# Cer 18:2;2O/16:0

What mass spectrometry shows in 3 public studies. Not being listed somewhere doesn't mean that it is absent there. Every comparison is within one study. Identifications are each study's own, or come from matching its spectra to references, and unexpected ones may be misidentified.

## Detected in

  intestinal lumen (Homo sapiens) — 1 study
  stool (Homo sapiens) — 1 study
  A549 cells (Homo sapiens) — 1 study
  A549 cells (Homo sapiens with Rickettsia parkeri) — 1 study
  liver (Mus musculus) — 1 study